## Plasmodium falciparum PF3D7_1210100 – Syntaxin, Qa-SNARE family [Q8I5U8]

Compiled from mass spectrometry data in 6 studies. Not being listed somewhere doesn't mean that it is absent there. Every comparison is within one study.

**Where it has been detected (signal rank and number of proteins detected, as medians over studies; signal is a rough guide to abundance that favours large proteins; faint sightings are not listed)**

* gametocytes | no. 870 of 4300 (1 study)
* asexual blood stage (Plasmodium falciparum with Homo sapiens) | no. 2100 of 5900 (1 study)
* stage V gametocytes | no. 1300 of 2300 (1 study)
* cultured cells | no. 1800 of 3800 (2 studies, 1600 to 2100)

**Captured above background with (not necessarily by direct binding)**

* streptavidin pull-downs from asynchronous blood-stage Plasmodium falciparum parasites with endogenously tagged AP1 mu subunit and C-terminally fused miniTurbo | rapalog vs no rapalog (C-terminal miniTurbo) | 7.8x (n=2)
* streptavidin pull-downs from asynchronous blood-stage Plasmodium falciparum parasites with endogenously tagged AP1 mu subunit and N-terminally fused miniTurbo | rapalog vs no rapalog (N-terminal miniTurbo) | 8.1x (n=2)
* streptavidin pull-downs from asynchronous blood-stage Plasmodium falciparum parasites with endogenously tagged AP4 mu subunit and C-terminally fused miniTurbo | rapalog vs no rapalog (C-terminal miniTurbo) | 2.1x (n=2)
* streptavidin pull-downs from Plasmodium falciparum 3D7 blood-stage parasites expressing 2xFKBP-PfVAP and FRB-miniTurbo | rapalog-induced miniTurbo recruitment to PfVAP vs no rapalog | 3.1x (n=3)